Serine/threonine-protein kinase Sgk2 (Sgk2), Mus musculus

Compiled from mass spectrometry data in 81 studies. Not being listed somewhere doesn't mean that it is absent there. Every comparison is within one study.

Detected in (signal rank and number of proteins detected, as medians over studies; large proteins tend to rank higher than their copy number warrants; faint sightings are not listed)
- kidney tubules; no. 1900 of 6100 (2 studies, 1600 to 2200)
- kidney; no. 1900 of 5800 (20 studies, middle half 1700 to 2800)
- primary hepatocytes; no. 2200 of 4900 (2 studies, 1700 to 2700)
- hepatocytes; no. 2700 of 7600 (3 studies, 2500 to 3500)
- pancreatic islets; no. 3000 of 8500 (2 studies, 2200 to 3700)
- kidney glomerulus; no. 3200 of 8800 (1 study)
- liver; no. 2500 of 5700 (48 studies, middle half 2100 to 3200)
- colon epithelial cells; no. 4200 of 7300 (2 studies)
- intestinal epithelial cells; no. 5000 of 7300 (1 study)
- brain; no. 6100 of 11000 (1 study)
- colon; no. 5700 of 8800 (3 studies, 2200 to 6800)

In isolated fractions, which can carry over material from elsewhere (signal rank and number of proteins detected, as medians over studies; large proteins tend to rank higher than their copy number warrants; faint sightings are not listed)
- kidney, nuclear extract; no. 1900 of 7200 (1 study)

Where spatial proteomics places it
- cytoplasm; liver

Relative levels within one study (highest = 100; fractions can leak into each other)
- kidney 100, liver 72, brain 20

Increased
- 4 weeks vs 1 week of age — kidney of C57BL/6J mice — 4-fold (n=10)
- 4 weeks vs 1 week of age — liver of C57BL/6J mice — 2.6-fold (n=10)
- lanifibranor (30 mg/kg, 21 days) vs vehicle — liver of female Lal-/- (lysosomal acid lipase-deficient) mice — 2.4-fold (n=4)
- 24 h 2D culture of primary hepatocytes vs whole liver — primary hepatocytes isolated from liver of adult male C57BL/6NTac mice and 2D-cultured vs liver of adult male C57BL/6NTac mice — 3.5-fold (n=8)

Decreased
- CCl4 vs olive oil control — liver of male C57BL/6 mice — 1.4-fold (n=3)
- IMT vs vehicle, both on a chow diet — ultrapure mitochondria isolated from liver of adult male C57BL/6N mice on a chow diet — 7.7-fold (n=3)
- advanced NASH (fibrotic) vs normal — liver of mice — 1.6-fold (n=8)
- C26 tumour-bearing cachexia vs PBS control, both vehicle-treated — liver of adult male CD2F1 mice — 2.3-fold (n=4)

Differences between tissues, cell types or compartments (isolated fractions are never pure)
- kidney vs brain — Mus musculus — 4.8-fold higher (n=2)
- kidney vs liver, ZT4 — Mus musculus nuclear extract — 2.2-fold higher (n=3)
- kidney vs liver, ZT7 — Mus musculus nuclear extract — 2.1-fold higher (n=3)
- kidney vs liver, ZT10 — Mus musculus nuclear extract — 2.5-fold higher (n=3)
- liver vs brain — Mus musculus — 3.5-fold higher (n=2)
- lung vs liver, ZT7 — Mus musculus nuclear extract — quantified only in Liver ZT7 (n=3)
- lung vs liver, ZT10 — Mus musculus nuclear extract — quantified only in Liver ZT10 (n=3)

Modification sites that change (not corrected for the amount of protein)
- S10 phosphorylation (Q9QZS5): hepatocyte Lkb1 knockout vs wild type, fasted — liver of adult male fasted mice with inducible hepatocyte-specific Lkb1 deletion or Cre-negative Lkb1 flox littermate controls — 3.6-fold higher (n=4)
- S56 phosphorylation (Q9QZS5): long-acting glucagon analogue vs vehicle, chow diet — liver of mice — 5.5-fold higher (n=4)